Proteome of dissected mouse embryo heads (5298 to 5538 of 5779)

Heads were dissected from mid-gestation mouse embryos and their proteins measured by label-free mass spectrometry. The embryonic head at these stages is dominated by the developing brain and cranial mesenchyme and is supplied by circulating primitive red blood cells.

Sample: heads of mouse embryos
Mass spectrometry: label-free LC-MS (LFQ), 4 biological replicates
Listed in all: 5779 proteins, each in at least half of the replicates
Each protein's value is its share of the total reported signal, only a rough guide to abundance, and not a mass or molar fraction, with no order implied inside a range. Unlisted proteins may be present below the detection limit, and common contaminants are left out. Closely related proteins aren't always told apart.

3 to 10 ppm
Alg3 – Dol-P-Man:Man(5)GlcNAc(2)-PP-Dol alpha-1,3-mannosyltransferase [Q8K2A8]
Aplp2 – Amyloid beta precursor like protein 2 [Q06335]
Apoa2 – Apolipoprotein A-II [P09813]
Arfgap3 – ADP-ribosylation factor GTPase-activating protein 3 [Q9D8S3]
Bag4 – BAG family molecular chaperone regulator 4 [Q8CI61]
Bbx – HMG box transcription factor BBX [Q8VBW5]
C2cd5 – C2 domain-containing protein 5 [Q7TPS5]
Camk1 – Calcium/calmodulin-dependent protein kinase type 1 [Q91YS8]
Capn1 – Calpain-1 catalytic subunit [O35350]
Ccdc117 – Coiled-coil domain-containing protein 117 [Q6PB51]
Cwc25 – Pre-mRNA-splicing factor CWC25 homolog [Q9DBF7]
Cyhr1 – Cysteine and histidine-rich protein 1 [Q9QXA1]
F8a1 – 40-kDa huntingtin-associated protein [Q00558]
Fhl2 – Four and a half LIM domains protein 2 [O70433]
Gpatch1 – G patch domain-containing protein 1 [Q9DBM1]
Hes1 – Transcription factor HES-1 [P35428]
Ifi30 – Gamma-interferon-inducible lysosomal thiol reductase [Q9ESY9]
Msl2 – E3 ubiquitin-protein ligase MSL2 [Q69ZF8]
Mthfr – Methylenetetrahydrofolate reductase (NADPH) [Q9WU20]
Nebl – Nebulette [B7ZCI2]
Nktr – NK-tumor recognition protein [P30415]
Pdcd2l – Programmed cell death protein 2-like [Q8C5N5]
Pdpr – Pyruvate dehydrogenase phosphatase regulatory subunit, mitochondrial [Q7TSQ8]
Pgm2l1 – Glucose 1,6-bisphosphate synthase [Q8CAA7]
Pkd2 – Polycystin-2 [O35245]
Pot1b – Protection of telomeres protein 1 [Q3TNS5]
Qsox2 – Sulfhydryl oxidase 2 [Q3TMX7]
R3hcc1l – Coiled-coil domain-containing protein R3HCC1L [Q8BJM3]
Ralgapa1 – Ral GTPase-activating protein subunit alpha-1 [Q6GYP7]
Rce1 – CAAX prenyl protease 2 [P57791]
Sike1 – Suppressor of IKBKE 1 [Q9CPR7]
Srd5a3 – Polyprenal reductase [Q9WUP4]
Stard7 – StAR-related lipid transfer protein 7, mitochondrial [Q8R1R3]
Stra6 – Receptor for retinol uptake STRA6 [O70491]
Tbcel – Tubulin-specific chaperone cofactor E-like protein [Q8C5W3]
Usp33 – Ubiquitin carboxyl-terminal hydrolase 33 [Q8R5K2]
Vps37a – Vacuolar protein sorting-associated protein 37A [Q8CHS8]
Wdfy1 – WD repeat and FYVE domain-containing protein 1 [E9Q4P1]
Wdr91 – WD repeat-containing protein 91 [Q7TMQ7]
Zfand3 – AN1-type zinc finger protein 3 [Q497H0]
Zkscan1 – Zinc finger protein with KRAB and SCAN domains 1 [Q8BGS3]

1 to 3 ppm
1810009N02Rik – Uncharacterized protein [Q9D927]
2410004B18Rik – UPF0690 protein C1orf52 homolog [Q9CWU4]
5031439G07Rik – Uncharacterized protein KIAA0930 homolog [Q3UE31]
Abhd10 – Palmitoyl-protein thioesterase ABHD10, mitochondrial [Q6PE15]
Acot13 – Acyl-coenzyme A thioesterase 13 [Q9CQR4]
Acot8 – Acyl-coenzyme A thioesterase 8 [P58137]
Acp5 – Tartrate-resistant acid phosphatase type 5 [Q05117]
Acss2 – Acetyl-coenzyme A synthetase, cytoplasmic [Q9QXG4]
Actr6 – Actin-related protein 6 [Q9D864]
Adat2 – tRNA-specific adenosine deaminase 2 [Q6P6J0]
Agpat1 – 1-acyl-sn-glycerol-3-phosphate acyltransferase alpha [O35083]
Aldob – Fructose-bisphosphate aldolase B [Q91Y97]
Alg9 – Alpha-1,2-mannosyltransferase ALG9 [Q8VDI9]
Alms1 – Centrosome-associated protein ALMS1 [Q8K4E0]
Ankrd11 – Ankyrin repeat domain-containing protein 11 [E9Q4F7]
Ap1g2 – AP-1 complex subunit gamma-like 2 [O88512]
Ap1s2 – AP-1 complex subunit sigma-2 [Q9DB50]
Apbb1 – Amyloid beta precursor protein binding family B member 1 [Q9QXJ1]
Aph1a – Gamma-secretase subunit APH-1A [Q8BVF7]
Atp2c1 – Calcium-transporting ATPase type 2C member 1 [Q80XR2]
B2m – Beta-2-microglobulin [P01887]
B3glct – Beta-1,3-glucosyltransferase [Q8BHT6]
Bcl7c – B-cell CLL/lymphoma 7 protein family member C [O08664]
Bloc1s1 – Biogenesis of lysosome-related organelles complex 1 subunit 1 [O55102]
Bltp3b – Bridge-like lipid transfer protein family member 3B [A2RSJ4]
Bora – Protein aurora borealis [Q8BS90]
Borcs5 – BLOC-1-related complex subunit 5 [Q9D920]
Brf1 – Transcription factor IIIB 90 kDa subunit [Q8CFK2]
Bsdc1 – BSD domain-containing protein 1 [Q80Y55]
Ccdc90b – Coiled-coil domain-containing protein 90B, mitochondrial [Q8C3X2]
Cdc7 – Cell division cycle 7-related protein kinase [Q9Z0H0]
Cdh3 – Cadherin-3 [P10287]
Cep120 – Centrosomal protein of 120 kDa [Q7TSG1]
Cers6 – Ceramide synthase 6 [Q8C172]
Ces1c – Carboxylesterase 1C [P23953]
Chchd7 – Coiled-coil-helix-coiled-coil-helix domain-containing protein 7 [Q8K2Q5]
Cluap1 – Clusterin-associated protein 1 [Q8R3P7]
Clybl – Citramalyl-CoA lyase, mitochondrial [Q8R4N0]
Cmip – C-Maf-inducing protein [Q9D486]
Cnep1r1 – Nuclear envelope phosphatase-regulatory subunit 1 [Q3UJ81]
Ctdsp1 – Carboxy-terminal domain RNA polymerase II polypeptide A small phosphatase 1 [P58466]
Ctif – CBP80/20-dependent translation initiation factor [Q6PEE2]
D2hgdh – D-2-hydroxyglutarate dehydrogenase, mitochondrial [Q8CIM3]
Dapk1 – Death-associated protein kinase 1 [Q80YE7]
Dennd5b – DENN domain-containing protein 5B [A2RSQ0]
Dnttip1 – Deoxynucleotidyltransferase terminal-interacting protein 1 [Q99LB0]
E2f5 – Transcription factor E2F5 [Q61502]
Eef2kmt – Protein-lysine N-methyltransferase EEF2KMT [Q3UZW7]
Efs – Embryonal Fyn-associated substrate [Q64355]
Ehd2 – EH domain-containing protein 2 [Q8BH64]
Ehd3 – EH domain-containing protein 3 [Q9QXY6]
Elavl4 – ELAV-like protein 4 [Q61701]
Elovl1 – Very long chain fatty acid elongase 1 [Q9JLJ5]
Epc1 – Enhancer of polycomb homolog 1 [Q8C9X6]
Epha7 – Ephrin type-A receptor 7 [Q61772]
Erap1 – Endoplasmic reticulum aminopeptidase 1 [Q9EQH2]
Faap100 – Fanconi anemia core complex-associated protein 100 [A2ACJ2]
Fahd1 – Oxaloacetate tautomerase FAHD1, mitochondrial [Q8R0F8]
Fam234a – Protein FAM234A [Q8C0Z1]
Fbxo42 – F-box only protein 42 [Q6PDJ6]
Fgfr2 – Receptor protein-tyrosine kinase [E9Q5C2]
Fkbpl – FK506-binding protein-like [O35450]
G6pc3 – Glucose-6-phosphatase 3 [Q6NSQ9]
Gatm – Glycine amidinotransferase, mitochondrial [Q9D964]
Gpat4 – Glycerol-3-phosphate acyltransferase 4 [Q8K2C8]
Gpc2 – Glypican-2 [Q8BKV1]
Gps2 – G protein pathway suppressor 2 [Q921N8]
Grip1 – Glutamate receptor-interacting protein 1 [Q925T6]
Grn – Granulins [Q544Y8]
Gstm2 – Glutathione S-transferase Mu 2 [P15626]
Gzf1 – GDNF-inducible zinc finger protein 1 [Q4VBD9]
H6pd – GDH/6PGL endoplasmic bifunctional protein [Q8CFX1]
Hacd2 – Very-long-chain (3R)-3-hydroxyacyl-CoA dehydratase 2 [Q9D3B1]
Hdac8 – Histone deacetylase 8 [Q8VH37]
Hemgn – Hemogen [Q9ERZ0]
Hmcn1 – Hemicentin-1 [D3YXG0]
Ift27 – Intraflagellar transport protein 27 homolog [Q9D0P8]
Igsf3 – Immunoglobulin superfamily member 3 [A0A0A6YX40]
Il17rd – Interleukin-17 receptor D [Q8JZL1]
Itpk1 – Inositol-tetrakisphosphate 1-kinase [Q8BYN3]
Itpr3 – Inositol 1,4,5-trisphosphate-gated calcium channel ITPR3 [P70227]
Jak1 – Tyrosine-protein kinase JAK1 [P52332]
Kalrn – Kalirin [A2CG49]
Klhl11 – Kelch-like protein 11 [Q8CE33]
Kyat3 – Kynurenine--oxoglutarate transaminase 3 [Q71RI9]
Lama4 – Laminin subunit alpha-4 [P97927]
Lmo4 – LIM domain transcription factor LMO4 [P61969]
Lrrc8a – Volume-regulated anion channel subunit LRRC8A [Q80WG5]
Ltbp1 – Latent-transforming growth factor beta-binding protein 1 [Q8CG19]
Mapk11 – Mitogen-activated protein kinase 11 [Q9WUI1]
Marchf6 – E3 ubiquitin-protein ligase MARCHF6 [Q6ZQ89]
Med13 – Mediator of RNA polymerase II transcription subunit 13 [Q5SWW4]
Med7 – Mediator of RNA polymerase II transcription subunit 7 [Q9CZB6]
Mettl14 – N(6)-adenosine-methyltransferase non-catalytic subunit METTL14 [Q3UIK4]
Mllt10 – Protein AF-10 [O54826]
Mospd1 – Motile sperm domain-containing protein 1 [Q8VEL0]
Mospd2 – Motile sperm domain-containing protein 2 [Q9CWP6]
Mpg – DNA-3-methyladenine glycosylase [Q04841]
Mpp1 – 55 kDa erythrocyte membrane protein [P70290]
Mpp7 – MAGUK p55 subfamily member 7 [Q8BVD5]
Mrgbp – MRG/MORF4L-binding protein [Q9DAT2]
Mrps14 – Small ribosomal subunit protein uS14m [Q9CR88]
Mtmr14 – Phosphatidylinositol-3,5-bisphosphate 3-phosphatase MTMR14 [Q8VEL2]
Mtmr7 – Phosphatidylinositol-3-phosphate phosphatase MTMR7 [Q9Z2C9]
Myo7a – Unconventional myosin-VIIa [P97479]
Naglu – Alpha-N-acetylglucosaminidase [O88325]
Nagpa – N-acetylglucosamine-1-phosphodiester alpha-N-acetylglucosaminidase [Q8BJ48]
Nceh1 – Neutral cholesterol ester hydrolase 1 [Q8BLF1]
Ndufaf5 – Arginine-hydroxylase NDUFAF5, mitochondrial [A2APY7]
Nefl – Neurofilament light polypeptide [P08551]
Nkapd1 – NKAP domain containing 1 [D3YWF5]
Nucb2 – Nucleobindin-2 [P81117]
Pard6g – Partitioning defective 6 homolog gamma [Q9JK84]
Pcgf1 – Polycomb group RING finger protein 1 [Q8R023]
Pcif1 – mRNA (2'-O-methyladenosine-N(6)-)-methyltransferase [P59114]
Pgam2 – Phosphoglycerate mutase 2 [O70250]
Pgs1 – CDP-diacylglycerol--glycerol-3-phosphate 3-phosphatidyltransferase, mitochondrial [Q8BHF7]
Pip4p1 – Type 1 phosphatidylinositol 4,5-bisphosphate 4-phosphatase [Q3TWL2]
Pklr – Pyruvate kinase PKLR [P53657]
Plekhf1 – Pleckstrin homology domain-containing family F member 1 [Q3TB82]
Ppp1r1a – Protein phosphatase 1 regulatory subunit 1A [Q9ERT9]
Ppt1 – Palmitoyl-protein thioesterase 1 [O88531]
Ptcd1 – Pentatricopeptide repeat-containing protein 1, mitochondrial [Q8C2E4]
Pter – N-acetyltaurine hydrolase [Q60866]
Ptpn14 – Tyrosine-protein phosphatase non-receptor type 14 [Q62130]
Pusl1 – tRNA pseudouridine synthase-like 1 [A2ADA5]
Pygo2 – Pygopus 2 [Q3V113]
Q5XFZ0 – UPF0711 protein C18orf21 homolog
Rab13 – Ras-related protein Rab-13 [Q9DD03]
Rgma – Repulsive guidance molecule A [Q6PCX7]
Rgs12 – Regulator of G-protein signaling 12 [Q8CGE9]
Ric1 – Guanine nucleotide exchange factor subunit RIC1 [Q69ZJ7]
Rmdn3 – Regulator of microtubule dynamics protein 3 [Q3UJU9]
Rmi1 – RecQ-mediated genome instability protein 1 [Q9D4G9]
Rnf10 – E3 ubiquitin-protein ligase RNF10 [Q3UIW5]
Rnf138 – E3 ubiquitin-protein ligase RNF138 [Q9CQE0]
Robo1 – Roundabout homolog 1 [O89026]
rp9 – Retinitis pigmentosa 9 protein homolog [P97762]
Rpap2 – Putative RNA polymerase II subunit B1 CTD phosphatase Rpap2 [Q8VC34]
Rps6ka6 – Ribosomal protein S6 kinase alpha-6 [Q7TPS0]
Rtn4ip1 – NAD(P)H oxidoreductase RTN4IP1, mitochondrial [Q924D0]
Rxrb – Retinoic acid receptor RXR-beta [P28704]
Sall3 – Sal-like protein 3 [Q62255]
Samtor – S-adenosylmethionine sensor upstream of mTORC1 [Q8BXK4]
Sass6 – Spindle assembly abnormal protein 6 homolog [Q80UK7]
Selenoi – Ethanolaminephosphotransferase 1 [Q80TA1]
Sh3bgrl2 – SH3 domain-binding glutamic acid-rich-like protein 2 [Q8BG73]
Shroom2 – Protein Shroom2 [A2ALU4]
Six1 – Homeobox protein SIX1 [Q62231]
Slc12a4 – Solute carrier family 12 member 4 [Q9JIS8]
Slc1a4 – Neutral amino acid transporter A [O35874]
Snx8 – Sorting nexin-8 [Q8CFD4]
Sox4 – Transcription factor SOX-4 [Q06831]
Speg – Striated muscle-specific serine/threonine-protein kinase [Q62407]
Spg11 – Spatacsin [Q3UHA3]
Ssbp3 – Single-stranded DNA-binding protein 3 [Q9D032]
Stard10 – START domain-containing protein 10 [Q9JMD3]
Supt7l – STAGA complex 65 subunit gamma [Q9CZV5]
Taf2 – Transcription initiation factor TFIID subunit 2 [Q8C176]
Tasor – Protein TASOR [Q69ZR9]
Tbc1d10b – TBC1 domain family member 10B [Q8BHL3]
Tbck – TBC domain-containing protein kinase-like protein [Q8BM85]
Tcf7 – Transcription factor 7 [Q00417]
Tdh – L-threonine 3-dehydrogenase, mitochondrial [Q8K3F7]
Tent4b – Terminal nucleotidyltransferase 4B [Q68ED3]
Tipin – TIMELESS-interacting protein [Q91WA1]
Tm2d2 – TM2 domain-containing protein 2 [Q8R0I4]
Tmco6 – Transmembrane and coiled-coil domain-containing protein 6 [Q8BQX5]
Tmem259 – Membralin [Q8CIV2]
Top3a – DNA topoisomerase 3-alpha [O70157]
Triap1 – TP53-regulated inhibitor of apoptosis 1 [Q9D8Z2]
Trim44 – Tripartite motif-containing protein 44 [Q9QXA7]
Trim56 – E3 ubiquitin-protein ligase TRIM56 [Q80VI1]
Trim59 – Tripartite motif-containing protein 59 [Q922Y2]
Trmt11 – tRNA (guanine(10)-N(2))-methyltransferase TRMT11 [Q9CWH5]
Trpc4ap – Short transient receptor potential channel 4-associated protein [Q9JLV2]
Tsc1 – Hamartin [Q9EP53]
Tspan31 – Tetraspanin-31 [Q9CQ88]
Ttc33 – Tetratricopeptide repeat protein 33 [Q9D6K7]
Tyw5 – tRNA wybutosine-synthesizing protein 5 [A2RSX7]
Ubtd2 – Ubiquitin domain-containing protein 2 [Q6PGH0]
Uprt – Uracil phosphoribosyltransferase homolog [B1AVZ0]
Usp37 – Ubiquitin carboxyl-terminal hydrolase 37 [Q8C0R0]
Vangl1 – Vang-like protein 1 [Q80Z96]
Vps8 – Vacuolar protein sorting-associated protein 8 homolog [Q0P5W1]
Wasf3 – Actin-binding protein WASF3 [Q8VHI6]
Wdr90 – WD repeat-containing protein 90 [Q6ZPG2]
Yif1a – Protein YIF1A [Q91XB7]
Zbtb12 – Zinc finger and BTB domain containing 12 [Q9Z150]
Zbtb33 – Transcriptional regulator Kaiso [Q8BN78]
Zbtb8os – Protein archease [Q505B7]
Zc3h7a – C3H1-type domain-containing protein [Q3UBH9]
Zcchc10 – Zinc finger CCHC domain-containing protein 10 [Q9CX48]
Zcchc4 – rRNA N(6)-adenosine-methyltransferase ZCCHC4 [Q8BKW4]
Zfp37 – Zinc finger protein 37 [P17141]
Zfp646 – Zinc finger protein 646 [Q6NV66]
Znf146 – Zinc finger protein OZF [Q8BQN6]
Znf451 – E3 SUMO-protein ligase ZNF451 [Q8C0P7]
Znf740 – Zinc finger protein 740 [Q6NZQ6]
Zscan26 – Zinc finger and SCAN domain-containing protein 26 [Q5RJ54]